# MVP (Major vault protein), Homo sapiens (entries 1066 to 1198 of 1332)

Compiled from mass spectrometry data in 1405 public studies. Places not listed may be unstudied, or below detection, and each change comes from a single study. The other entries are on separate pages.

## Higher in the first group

replicative senescent vs proliferative, both ATP-supplemented, in NP-40-insoluble fraction of human IMR90 lung fibroblasts: 1.6-fold (n=4)
replicative senescent vs proliferative, in total lysate of human IMR90 lung fibroblasts: 1.7-fold (n=4)
replicative senescence vs proliferative cells, in human IMR90 lung fibroblasts: 1.6-fold (n=4)
replicative senescence vs proliferative, in human IMR90 lung fibroblasts: 1.6-fold (n=4)
replicative senescence vs proliferative, both treated with 8 uM Bortezomib for 4 h, in human IMR90 lung fibroblasts: 1.6-fold (n=4)
induced hepatocytes vs iPSCs, both control, in induced hepatocytes differentiated from human iPSCs in culture vs human induced pluripotent stem cells: quantified only in iHep control (n=5)
Ngn2-induced neurons (18 days) vs hiPSCs, in human hiPSC-derived Ngn2-induced neurons vs human hiPSCs: 18-fold (n=2)
differentiation time point 10 vs time point 1, in human iPSC-derived NGN2-induced glutamatergic neurons: 9.3-fold (n=2)
day 1 vs day 0 of neuronal differentiation, in H9 human embryonic stem cells differentiating into induced neurons by NGN2 induction: 4.7-fold (n=2)
day 2 vs day 0 of neuronal differentiation, in H9 human embryonic stem cells differentiating into induced neurons by NGN2 induction: 22-fold (n=2)
day 4 vs day 0 of neuronal differentiation, in H9 human embryonic stem cells differentiating into induced neurons by NGN2 induction: 40-fold (n=2)
day 6 vs day 0 of neuronal differentiation, in H9 human embryonic stem cells differentiating into induced neurons by NGN2 induction: 33-fold (n=2); this study has 3 more such comparisons
9 days of differentiation vs undifferentiated iPSCs, in human iPSC-derived NGN2-induced glial-free excitatory neurons (igNeurons) differentiated from iPSCs: 6.9-fold (n=3)
day 40 neurons vs undifferentiated iPSCs, in human iPSC-derived NGN2-induced glial-free excitatory neurons (igNeurons) differentiated from iPSCs: 9.2-fold (n=3)
day 7 of neuronal induction vs undifferentiated iPSCs, in human iPSC-derived cells carrying doxycycline-inducible NGN2, cultured feeder-free: quantified only in Day 7 neurons (n=3)
day 14 of neuronal induction vs undifferentiated iPSCs, in human iPSC-derived cells carrying doxycycline-inducible NGN2, cultured feeder-free: quantified only in Day 14 neurons (n=3)
lesional psoriasis skin vs healthy control skin, in laser-microdissected inner epidermis (excluding stratum corneum) of human skin biopsies: 1.9-fold (n=8)
day 60 vs day 5 of maturation, wild type, in human iPSC-derived cardiomyocytes: 27-fold (n=3)
day 60 vs day 5 of maturation, cTnC D65A mutant, in human iPSC-derived cardiomyocytes: 190-fold (n=3)
iPSC-derived endothelial cells (day 21) vs undifferentiated iPSCs, in human iPSC-derived endothelial cells vs human induced pluripotent stem cells: 65-fold (n=3)
day 17 of differentiation vs day 0, in human induced pluripotent stem cells differentiated into keratinocytes in culture: 6.8-fold (n=5)
IFNγ plus LPS (48 h) vs untreated, in macrophages differentiated from human induced pluripotent stem cells: 2.9-fold (n=3)
IFNγ plus LPS vs IL-4 (48 h), in macrophages differentiated from human induced pluripotent stem cells: 2.9-fold (n=3)
day 3 of neuronal differentiation vs undifferentiated iPSCs, in human KOLF2.1J iPSCs differentiated into neurons in culture: 7.5-fold (n=5)
day 7 of neuronal differentiation vs undifferentiated iPSCs, in human KOLF2.1J iPSCs differentiated into neurons in culture: 15-fold (n=5)
day 10 of neuronal differentiation vs undifferentiated iPSCs, in human KOLF2.1J iPSCs differentiated into neurons in culture: 12-fold (n=5)
day 14 of neuronal differentiation vs undifferentiated iPSCs, in human KOLF2.1J iPSCs differentiated into neurons in culture: 7.7-fold (n=5); this study has 2 more such comparisons
day 5 vs day 3 of doxycycline-induced NGN3 differentiation, in human NGN3-inducible iPSC-derived neurons (NGN3m line) differentiated in culture: 2.8-fold (n=3)
HSV-1 (MOI 0.1, 5 days) vs mock infection, in human iPSC-derived (KOLF2.1J) neurons differentiated for 21 days: 1.5-fold (n=3)
day 13 of differentiation vs day 0 iPSCs, in human Ff-I01 iPSCs differentiated into hepatocyte-like cells in 2D culture: 1.8-fold (n=3)
day 17 of differentiation vs day 0 iPSCs, in human Ff-I01 iPSCs differentiated into hepatocyte-like cells in 2D culture: 11-fold (n=2)
day 21 of differentiation vs day 0 iPSCs, in human Ff-I01 iPSCs differentiated into hepatocyte-like cells in 2D culture: 49-fold (n=3)
basal-out suspension culture vs Matrigel culture, both in differentiation medium for 6 days, in human jejunal enteroids derived from adult stem cells: 2.2-fold (n=4)
apical-out suspension culture vs Matrigel culture, both in differentiation medium for 6 days, in human jejunal enteroids derived from adult stem cells: 2.3-fold (n=4)
CTL019 CAR-T cells (3 days) vs no CAR-T cells, non-targeting control, in human JeKo-1 mantle cell lymphoma cells with CRISPR activation: 13-fold (n=3)
pitavastatin (24 h) vs DMSO, in BRAF-inhibitor resistant cells, in human K029A melanoma cells: 1.5-fold (n=3)
chronic BRAF-inhibitor resistant vs parental, both DMSO-treated, in human K029A melanoma cells: 2.8-fold (n=3)
pitavastatin (24 h) vs DMSO, in LacZ-expressing cells, in chronically BRAF-inhibitor adapted human K029A melanoma cells: 1.9-fold (n=3)
triciribine (24 h) vs DMSO (24 h), in human KASUMI-2 acute lymphoblastic leukemia cells: 1.3-fold (n=4)
chromophobe renal cell carcinoma tumour vs adjacent healthy kidney tissue, in adjacent non-tumour kidney tissue from patients with chromophobe renal cell carcinoma: 2.1-fold (n=10)
hypoxia (1% O2, 48 h) then 5-day normoxic recovery vs normoxia at day 25, in iPSC-derived kidney organoids at day 25 of differentiation: 2.1-fold (n=4)
differentiation day 4 (96 h) vs proliferating myoblasts (day -1), in immortalized human KM155C25 skeletal muscle satellite cells: 1.3-fold (n=3)
hepatocellular carcinoma tumor vs adjacent non-tumor tissue, in liver tissue from patients with hepatocellular carcinoma: 1.8-fold (n=124)
lymphocyte-rich hepatocellular carcinoma vs adjacent normal tissue, in formalin-fixed paraffin-embedded liver tissue from patients with hepatocellular carcinoma: 1.6-fold (n=13)
hepatocellular carcinoma tumor vs adjacent non-tumorous liver, in immune cell-depleted cell pellets (tumor, hepatocyte and stromal cells) from liver tissue of patients with hepatocellular carcinoma: 2.2-fold (n=29)
severe alcohol-related hepatitis vs healthy liver, in RIPA-soluble protein fraction of human liver tissue: 17-fold (n=11)
alcohol-related cirrhosis vs healthy liver, in RIPA-soluble protein fraction of human liver tissue: 9.3-fold (n=11)
severe alcohol-related hepatitis vs alcohol-related cirrhosis, in RIPA-soluble protein fraction of human liver tissue: 1.8-fold (n=12)
severe alcohol-related hepatitis vs healthy liver, in RIPA-insoluble protein fraction of human liver tissue: 6.8-fold (n=11)
severe alcohol-related hepatitis vs alcohol-related cirrhosis, in RIPA-insoluble protein fraction of human liver tissue: 2.7-fold (n=11)
hepatocellular carcinoma vs healthy liver, in liver biopsies from adults: 4.4-fold (n=3)
10 nM R1881 vs ethanol vehicle, in human LNCaP cells grown in charcoal-stripped serum medium: quantified only in R1881 (n=3)
day 15 of differentiation vs day 0, wild type, in human LUHMES cells differentiated towards neurons in culture: 2.3-fold (n=3)
CL1-5 cell line vs CL1-0 cell line, in membrane proteins from human lung adenocarcinoma cell lines: quantified only in CL1-5 (n=3)
M1 macrophages vs monocytes, in monocyte-derived myeloid cells from healthy human blood donors vs monocytes from healthy human blood donors: 2.2-fold (n=3)
M2 macrophages vs monocytes, in monocyte-derived myeloid cells from healthy human blood donors vs monocytes from healthy human blood donors: 1.7-fold (n=3)
TGF-β1 (10 days) vs untreated, in human MCF10A cells: 1.6-fold (n=2)
fulvestrant (15 days) vs untreated, in human MCF7 breast cancer cells: 9.5-fold (n=3)
palbociclib (7 days) vs DMSO, in serum-containing medium, in human MDA-MB-231 breast cancer cells: 4-fold (n=2)
palbociclib (7 days) vs DMSO, serum-free medium for the last 24 h, in human MDA-MB-231 breast cancer cells: 2.7-fold (n=3)
palbociclib (7 days) vs DMSO, in serum-free culture medium of human MDA-MB-231 breast cancer cells: 1.6-fold (n=3)
MDA-MB-231 triple-negative breast cancer cells vs non-tumorigenic MCF-10A cells, in human MDA-MB-231 breast cancer cells vs human MCF-10A breast epithelial cells: 1.6-fold (n=9)
radioresistant vs parental (radiosensitive), in human MDA-MB-231 triple-negative breast cancer cells: 5.5-fold (n=3)
doxycycline-induced CTTN knockdown vs uninduced, in Mel-167 circulating melanoma tumor cell line with doxycycline-inducible CTTN shRNA: 1.9-fold (n=3)
PMA (96 h) vs untreated, in human MO3.13 oligodendroglial cell line: 5.4-fold (n=3)
PMA vs untreated, in human MO3.13 oligodendroglial cell line: 6.2-fold (n=3)
0.5 µM decitabine vs untreated, in human MOLM-13 acute myeloid leukemia cells: 2.1-fold (n=4)
ALKAL2 (24 h) vs untreated, in human NB1 neuroblastoma cells: 2-fold (n=2)
doxycycline-induced CDS2 knockout vs DMSO vehicle, in human OMM2.5 uveal melanoma cells expressing Cas9 with a doxycycline-inducible CDS2 sgRNA: 1.3-fold (n=3)
RMC-7977 (168 h) vs DMSO, in human PANC-1 pancreatic cancer cells: 1.5-fold (n=3)
pancreatic ductal adenocarcinoma vs normal, in formalin-fixed paraffin-embedded pancreas tissue from people: 5.2-fold (n=9)
sotorasib (3 days) vs DMSO, in human pancreatic ductal adenocarcinoma cells: 1.9-fold (n=3)
sotorasib (5 days) vs DMSO, in human pancreatic ductal adenocarcinoma cells: 1.9-fold (n=3)
day 59 duct-like organoids vs day 13 pancreatic progenitors, in pancreatic cells differentiated in vitro from human embryonic stem cell line HUES8: 8.6-fold (n=3)
doxycycline-induced EWSR1-FLI1 knockdown vs untreated, in human POE Ewing sarcoma cells with doxycycline-inducible EWSR1-FLI1 shRNA: 1.5-fold (n=3)
signet ring carcinoma cells vs non-cancerous epithelial cells, in laser-microdissected cells from formalin-fixed prostate tissue of a patient with signet ring cell carcinoma: 6.7-fold (n=3)
doxycycline-induced EWSR1-FLI1 knockdown vs untreated, in human RD-ES Ewing sarcoma cells with doxycycline-inducible EWSR1-FLI1 shRNA: 2.5-fold (n=3)
day 3 vs day 0 of neuronal induction, 2D culture, in human ReNcell neural stem cells differentiated into neurons: 1.7-fold (n=2)
day 8 vs day 0 of neuronal induction, 2D culture, in human ReNcell neural stem cells differentiated into neurons: 2.3-fold (n=2)
day 18 vs day 0 of neuronal induction, 2D culture, in human ReNcell neural stem cells differentiated into neurons: 2.6-fold (n=2)
48 h after enzymatic dissociation vs undissociated monolayer, in human induced pluripotent stem cell-derived retinal pigment epithelium monolayers: 1.7-fold (n=3)
palbociclib alone (enlarged) vs palbociclib plus Torin1 for 6 days, in human RPE1 cells arrested in G1 with palbociclib: 1.3-fold (n=3)
enlarged cells vs contact-inhibited cells, both in palbociclib for 6 days, in human RPE1 cells arrested in G1 with palbociclib: 1.4-fold (n=3)
formic acid vs water resuspension of the pellet, in proteinase K-resistant amyloid-enriched pellet from human RT4 bladder cancer cells: 17-fold (n=3)
differentiated vs undifferentiated, wild type, in human SH-SY5Y neuroblastoma cells: 3.6-fold (n=3)
heterozygous USP7 knockout vs wild type, undifferentiated, in human SH-SY5Y neuroblastoma cells: 3.5-fold (n=3)
heterozygous USP7 knockout vs wild type, differentiated, in human SH-SY5Y neuroblastoma cells: 2-fold (n=3)
FT671 vs DMSO, undifferentiated, in human SH-SY5Y neuroblastoma cells: 20-fold (n=3)
retinoic acid in 10% FBS for 6 days vs undifferentiated, in human SH-SY5Y neuroblastoma cells: 4.1-fold (n=3)
retinoic acid then retinoic acid plus TPA in 10% FBS for 6 days vs undifferentiated, in human SH-SY5Y neuroblastoma cells: 7.2-fold (n=3)
retinoic acid then retinoic acid plus TPA in 3% FBS for 6 days vs undifferentiated, in human SH-SY5Y neuroblastoma cells: 3.4-fold (n=3)
differentiation for 10 days vs undifferentiated, wild type, in human SH-SY5Y neuroblastoma cells: 1.5-fold (n=3)
7 days after wounding vs 1 day after wounding, in full-thickness skin biopsies from leg wounds of healthy older adults: 1.7-fold (n=14)
KSR1 knockout vs parental, in human SK-MEL-239 BRAF V600E melanoma cells: 2.5-fold (n=3)
IFNγ priming vs no priming, both infected with EPEC-0 for 2 h, in human SNU-C5 colorectal cancer cells: 1.6-fold (n=2)
IFNγ priming vs no priming, both infected with EPEC-1 for 2 h, in human SNU-C5 colorectal cancer cells: 1.7-fold (n=2)
acidic pH 6.4 vs pH 7.4, both in hypoxia, in human SW1222 colorectal cancer cells: 1.7-fold (n=3)
SW620 vs SW480 cells, in human SW620 colorectal adenocarcinoma cells vs human SW480 colorectal adenocarcinoma cells: 2-fold (n=3)
Pladienolide B (1.5 nM, 48 h) vs untreated, in human SW620 colorectal adenocarcinoma cells: 1.5-fold (n=3)
hypospermatogenesis vs obstructive azoospermia with normal spermatogenesis, in formalin-fixed paraffin-embedded testis biopsies from men with azoospermia: 1.6-fold (n=9)
Sertoli cell only syndrome vs obstructive azoospermia with normal spermatogenesis, in formalin-fixed paraffin-embedded testis biopsies from men with azoospermia: 2.3-fold (n=9)
interferon alpha (10 ng/mL, 16 h) vs untreated, in human THP-1 monocytic cells: 1.3-fold (n=3)
40 nM bis-HTE-dd-cGAMP for 18 h vs untreated, in human THP-1 monocytic cells: 1.6-fold (n=4)
M1 polarisation (IFN-γ and LPS) vs unpolarised M0, in serum-free conditioned medium from PMA-differentiated human THP-1 macrophages: 3-fold (n=3)
LPS + IFNγ (48 h) vs PBS control, in PMA-differentiated human THP-1 macrophages: 2.6-fold (n=4)
PMA-differentiated M0 macrophages vs undifferentiated THP-1 monocytes, in PMA-differentiated human THP-1 macrophages vs human THP-1 cells: 5.1-fold (n=3)
M1-like polarization (IFN-gamma + LPS) vs M0 macrophages, in PMA-differentiated human THP-1 macrophages: 2.8-fold (n=3)
2% DMSO vs N2B27 medium without DMSO, in human naive pluripotent stem cells differentiated in 2D culture toward trophectoderm: 2.6-fold
prostratin vs untreated, in human U1 promonocytic cells latently infected with HIV-1: 2.6-fold (n=3)
DON vs untreated, in human U1 promonocytic cells latently infected with HIV-1: 1.7-fold (n=3)
DON plus prostratin vs untreated, in human U1 promonocytic cells latently infected with HIV-1: 1.9-fold (n=3)
temozolomide for 6 days vs untreated, in human U251 glioblastoma cells under continuous temozolomide treatment: 1.6-fold (n=5)
temozolomide for 10 days vs untreated, in human U251 glioblastoma cells under continuous temozolomide treatment: 2.6-fold (n=5)
temozolomide for 13 days vs untreated, in human U251 glioblastoma cells under continuous temozolomide treatment: 2.8-fold (n=5)
Nutlin-3a (24 h) vs DMSO, in parental cells, in human U2OS osteosarcoma cells: 1.7-fold (n=10)
Nutlin-3a (24 h) vs DMSO, in RFX7 knock-out cells, in human U2OS osteosarcoma cells: 1.6-fold (n=10)
DON vs untreated, in human U937 promonocytic cells: 1.4-fold (n=3)
DON plus prostratin vs untreated, in human U937 promonocytic cells: 1.4-fold (n=3)
TA shRNA knockdown vs no knockdown, both with doxycycline for 9 days, in human WaGa Merkel cell carcinoma cells: 12-fold (n=3)
TA shRNA knockdown vs wild type (10 days), in human WaGa Merkel cell carcinoma cells: 9.3-fold (n=3)

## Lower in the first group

22Rv1 prostate cancer cells vs benign RWPE-1 cells, both in MEM, in human 22Rv1 prostate cancer cells vs human RWPE-1 benign prostate epithelial cells: 4.1-fold (n=3)
ITM2B knockdown vs control, in migrasomes purified from human 786-O renal carcinoma cells: 1.5-fold (n=3)
dBET6-resistant vs parental, in human A1847 ovarian cancer cells: 1.5-fold (n=4)
thalidomide-degrader-resistant vs parental, in human A1847 ovarian cancer cells: 2.1-fold (n=4)
CR-1-31-B (10 nM, 36 h) vs DMSO, in BRAF-inhibitor-resistant human A375R melanoma cells selected with PLX4032: 1.9-fold (n=4)
HIV-1 and SARS-CoV-2 co-infection vs mock, in primary human brain astrocytes cultured from healthy cortical tissue: 1.7-fold (n=3)
adipogenic differentiation (14 days) vs undifferentiated, in human bone marrow-derived mesenchymal stromal cells expanded in culture: 2-fold (n=5)
3D culture vs 2D culture, in human C3A hepatocellular carcinoma cells: 2.3-fold (n=3)
ERRα shRNA knockdown vs control shRNA, in human Caki-1 clear cell renal carcinoma cells: 2.4-fold (n=3)
alpha variant SARS-CoV-2 (7 days) vs not infected, in human Calu-3 lung adenocarcinoma cells: 1.3-fold (n=3)
inflamed Crohn's disease vs non-IBD control, in colon mucosa from surgical resections of humans: 1.5-fold (n=8)
wild-type anastellin (30 µM, 24 h) vs untreated, in conditioned basal media from primary human coronary artery smooth muscle cells: 4.3-fold (n=3)
L37AY40A mutant anastellin (30 µM, 24 h) vs untreated, in conditioned basal media from primary human coronary artery smooth muscle cells: 4.6-fold (n=3)